Title: CTSL – Cathepsin L in Chlorocebus sabaeus [A0A0D9R4W3]

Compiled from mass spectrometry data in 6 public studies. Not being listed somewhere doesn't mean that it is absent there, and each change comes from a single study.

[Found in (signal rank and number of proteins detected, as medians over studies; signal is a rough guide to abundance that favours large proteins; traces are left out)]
  Vero E6 cells (Chlorocebus sabaeus with Severe acute respiratory syndrome coronavirus 2) — rank 430 of 1600 (5 studies, 380 to 2800)
  COS-7 cells — rank 1700 of 7900 (1 study)

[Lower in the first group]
  SARS-CoV-2 infection (24 h) vs mock [Vero E6 African green monkey kidney cells]: 1.6-fold (n=3)